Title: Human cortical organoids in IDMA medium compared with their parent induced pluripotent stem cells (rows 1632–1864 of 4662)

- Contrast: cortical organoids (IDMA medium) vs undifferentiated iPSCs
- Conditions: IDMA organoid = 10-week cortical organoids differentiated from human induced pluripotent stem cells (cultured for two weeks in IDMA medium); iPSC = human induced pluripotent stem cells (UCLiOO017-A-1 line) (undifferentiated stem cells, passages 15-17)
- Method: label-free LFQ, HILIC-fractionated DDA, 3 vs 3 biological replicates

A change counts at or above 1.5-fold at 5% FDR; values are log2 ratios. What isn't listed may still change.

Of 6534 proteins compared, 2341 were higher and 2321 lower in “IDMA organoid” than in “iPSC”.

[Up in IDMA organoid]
Gene name	Log2 fold change	Same direction in
RAB5A	+2.2	3/3
PPP3CA	+2.2	3/3
TP53I11	+2.2	3/3
VPS50	+2.2	3/3
PRKAR2A	+2.2	3/3
PRR36	+2.2	3/3
PPP1R1B	+2.2	3/3
PITHD1	+2.2	3/3
HDGFL3	+2.2	3/3
YWHAE	+2.2	3/3
HK1	+2.2	3/3
RRAGC	+2.2	3/3
ATP5F1C	+2.2	3/3
PCYOX1L	+2.2	3/3
SLC25A3	+2.2	3/3
NPTN	+2.2	3/3
ALDH6A1	+2.2	3/3
SNX15	+2.2	3/3
CPNE2	+2.2	3/3
UBASH3B	+2.2	3/3
PPP1R7	+2.2	3/3
ALDH2	+2.2	3/3
FN3KRP	+2.2	3/3
OXCT1	+2.2	3/3
MVD	+2.2	3/3
PCDHB2	+2.2	3/3
MGRN1	+2.2	3/3
VANGL2	+2.2	3/3
CAMSAP3	+2.2	3/3
ACTR1A	+2.2	3/3
CYRIB	+2.2	3/3
DCTN2	+2.2	3/3
ATP6V1E1	+2.1	3/3
ANKMY2	+2.1	3/3
TTC9	+2.1	3/3
ARSA	+2.1	3/3
PTPRZ1	+2.1	3/3
DPY19L1	+2.1	3/3
RAP1B/RAP1BL	+2.1	3/3
TBC1D10B	+2.1	3/3
MAPK1	+2.1	3/3
TBCB	+2.1	3/3
ACAT1	+2.1	3/3
KLC1	+2.1	3/3
CAMK2G	+2.1	3/3
GAN	+2.1	3/3
CFL2	+2.1	3/3
RAB2B	+2.1	3/3
LANCL2	+2.1	3/3
ATP5IF1	+2.1	3/3
DYNC1H1	+2.1	3/3
CORO1C	+2.1	3/3
ASRGL1	+2.1	3/3
GIT1	+2.1	3/3
MYO18A	+2.1	3/3
MAP7D1	+2.1	3/3
DPYSL3	+2.1	3/3
IDH3B	+2.1	3/3
STX7	+2.1	3/3

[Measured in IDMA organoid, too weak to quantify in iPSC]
Gene	Replicates detected
SLC16A2	3/3
MEF2C	3/3
SIAE	3/3
SDC3	3/3
CBARP	3/3
SH3RF3	3/3
LONRF2	3/3
GLRA2	3/3
NRBP2	3/3
TUSC2	3/3
TAB3	3/3
DGKD	3/3
SYT5	3/3
NDUFS7	3/3
Mgu	3/3
SH2D3C	3/3
ITM2B	3/3
ZFTRAF1	3/3
LMBRD2	3/3
HS3ST1	3/3
TEX2	3/3
SLC6A17	3/3
DPF1	3/3
MTFR1L	3/3
COMMD3	3/3
NFIX	3/3
LIMCH1	3/3
TMEM132B	3/3
SYBU	3/3
MGAT4B	3/3
CSMD1	3/3
GNAL	3/3
ASTN1	3/3
LAMTOR2	3/3
SLC22A23	3/3
SULT4A1	3/3
NUDT3	3/3
BAX	3/3
FLRT3	3/3
ANO8	3/3
PPP1R3F	3/3
FHIT	3/3
FAM110B	3/3
SCG2	3/3
SLC44A5	3/3
PRKAG2	3/3
TCP11L1	3/3
RIPOR1	3/3
XKR4	3/3
TCEAL1	3/3
PTK2B	3/3
YIF1B	3/3
SYT13	3/3
TSPAN6	3/3
BCL11A	3/3
TAPT1	3/3
MMP24	3/3
PPEF1	3/3

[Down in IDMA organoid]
Gene name	Log2 fold change	Same direction in
GOLGA4	-2.4	3/3
RBM17	-2.3	3/3
RFC5	-2.3	3/3
SERPINB9	-2.3	3/3
KCTD3	-2.3	2/2
RPL29	-2.3	3/3
MFGE8	-2.3	3/3
TMEM214	-2.3	3/3
THOC1	-2.3	3/3
DIMT1	-2.3	3/3
MYH9	-2.3	3/3
FNTB	-2.3	3/3
YBX3	-2.3	3/3
OVCA2	-2.3	2/2
PPHLN1	-2.3	3/3
METAP2	-2.3	3/3
SPAG7	-2.3	3/3
BCCIP	-2.3	3/3
SYAP1	-2.3	3/3
PRMT7	-2.3	3/3
METTL16	-2.3	3/3
CSTF2T	-2.3	3/3
ZMYM2	-2.3	3/3
PSMG1	-2.3	3/3
XRN2	-2.3	3/3
ZC3H13	-2.2	3/3
AHCTF1	-2.2	3/3
RRM2	-2.2	2/2
NUP50	-2.2	3/3
GRWD1	-2.2	3/3
MAPKAPK2	-2.2	3/3
MINPP1	-2.2	3/3
PFAS	-2.2	3/3
POLR3C	-2.2	3/3
JPT2	-2.2	3/3
LSG1	-2.2	3/3
KIAA0319L	-2.2	3/3
ECHDC1	-2.2	3/3
REXO2	-2.2	3/3
PAICS	-2.2	3/3
FAH	-2.2	3/3
AAMP	-2.2	3/3
CWC22	-2.2	3/3
RPS6KA1	-2.2	3/3
WDR33	-2.2	3/3
FAR1	-2.2	3/3
RBBP6	-2.2	3/3
UTP3	-2.2	3/3
MTREX	-2.2	3/3
NOLC1	-2.2	3/3
ANAPC5	-2.2	2/2
TARS1	-2.2	3/3
DDX20	-2.2	3/3
GTPBP4	-2.1	3/3
HEXIM1	-2.1	3/3
METTL13	-2.1	3/3
MTMR12	-2.1	3/3
MED15	-2.1	3/3

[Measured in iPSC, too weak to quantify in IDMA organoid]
Gene	Replicates detected
RREB1	3/3
POLE3	3/3
RIPOR2	3/3
TLK1	3/3
MAP7D3	3/3
SUPT4H1	3/3
FLVCR1	3/3
EIF4EBP2	3/3
DAPK3	3/3
COL1A2	3/3
HLA-C	3/3
ECHDC3	3/3
ICE2	3/3
ADNP2	3/3
TRERF1	3/3
TRIM65	3/3
BCOR	3/3
DTX2	3/3
NYNRIN	3/3
CDC7	3/3
TUBGCP6	3/3
SGF29	3/3
NCAPD3	3/3
STX3	3/3
ESPL1	3/3
MCL1	3/3
RNF138	3/3
CENPE	3/3
NFATC2IP	3/3
SVIL	3/3
P4HA2	3/3
CASP9	3/3
IGSF1	3/3
SYT2	3/3
TGIF1	3/3
CAVIN1	3/3
MRPL54	3/3
KRT7	3/3
SASH1	3/3
CASKIN2	3/3
PYGM	3/3
BIVM-ERCC5	3/3
RNPC3	3/3
KDM2A	3/3
SLC38A5	3/3
RIPK2	3/3
ROR1	3/3
IDO1	3/3
CABIN1	3/3
KNL1	3/3
HVCN1	3/3
BAZ1A	3/3
ATP6V0A2	3/3
PDP2	3/3
TFB2M	3/3
GSDMD	3/3
CWF19L2	3/3
TPRN	3/3